Caenorhabditis elegans CELE_Y57E12AL.6, Uncharacterized protein

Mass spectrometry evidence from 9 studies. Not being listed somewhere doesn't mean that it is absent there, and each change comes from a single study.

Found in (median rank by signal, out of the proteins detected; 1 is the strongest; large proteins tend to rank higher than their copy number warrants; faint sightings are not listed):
- whole organism: #1800 of 4000 (4 studies, 790 to 2400)
- gonad: #1800 of 2700 (1 study)
- whole animal: #2500 of 5200 (2 studies, 2400 to 2500)
- whole body: #2500 of 4900 (2 studies, 2300 to 2600)

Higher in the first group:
- whole adult C. elegans worms; daf-2(e1370) vs wild type, both at day 15 of adulthood: 2.5-fold (n=4)

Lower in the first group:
- whole adult C. elegans worms; day 15 vs day 1 of adulthood, wild type: 2.2-fold (n=4)
- whole wild-type Caenorhabditis elegans worms grown on E. coli; metformin (100 mM) vs untreated, in wild-type worms: 1.6-fold (n=3)